# Plasmodium berghei ookinetes: LAP3::GFP pull-down versus LAP3-knockout GFP control, without crosslinking

The crystalloid is a transient organelle that malaria parasites form in the mosquito as the ookinete develops into an oocyst, and it is needed to make sporozoites. Six proteins with LCCL domains (LAPs) reside in it and are required to build it. Here, proteins were captured with anti-GFP beads from lysates of Plasmodium berghei ookinetes expressing LAP3 fused to GFP, without chemical crosslinking. The same capture from GFP-expressing parasites lacking LAP3 served as the background control.

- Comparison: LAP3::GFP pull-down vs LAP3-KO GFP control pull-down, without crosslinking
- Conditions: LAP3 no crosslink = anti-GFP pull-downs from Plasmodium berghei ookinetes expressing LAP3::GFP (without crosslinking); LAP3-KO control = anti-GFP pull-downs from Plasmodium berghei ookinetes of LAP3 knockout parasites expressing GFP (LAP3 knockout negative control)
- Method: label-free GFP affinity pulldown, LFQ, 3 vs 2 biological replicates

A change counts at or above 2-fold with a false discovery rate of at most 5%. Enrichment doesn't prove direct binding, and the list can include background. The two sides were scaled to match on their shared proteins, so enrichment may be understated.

Of 47 proteins compared, 2 were enriched.

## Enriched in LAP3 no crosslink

| gene name | description | factor | consistent replicates | q |
| --- | --- | --- | --- | --- |
| PBANKA_1035200 | LCCL domain-containing protein | 110× | 3/3 | 0.006 |
| PBANKA_0204500 | LCCL domain-containing protein | 30× | 3/3 | 0.02 |

Both enriched proteins are LCCL-domain LAPs, the family that includes the bait. Without crosslinking, the tightly associated LAP core (LAP1–3) is expected to co-purify most readily with LAP3; weaker partners, including LAP4–6, are captured mainly after in vivo crosslinking.